Thylakoid lumenal 17.4 kDa protein chloroplastic (LOC123047687), Triticum aestivum

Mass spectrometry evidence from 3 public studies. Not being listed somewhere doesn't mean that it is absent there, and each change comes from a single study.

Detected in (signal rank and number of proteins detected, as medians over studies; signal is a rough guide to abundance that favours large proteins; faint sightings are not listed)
  leaf; no. 530 of 2100 (2 studies, 85 to 970)

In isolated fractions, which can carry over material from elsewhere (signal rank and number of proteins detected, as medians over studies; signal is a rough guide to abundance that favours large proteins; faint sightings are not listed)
  leaf, chloroplasts; no. 73 of 550 (1 study)

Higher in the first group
  drought (20% PEG-6000, 8 days) vs control, in leaves of hydroponically grown wheat seedlings (cultivar Leningradskaya 6): 1.7-fold (n=3)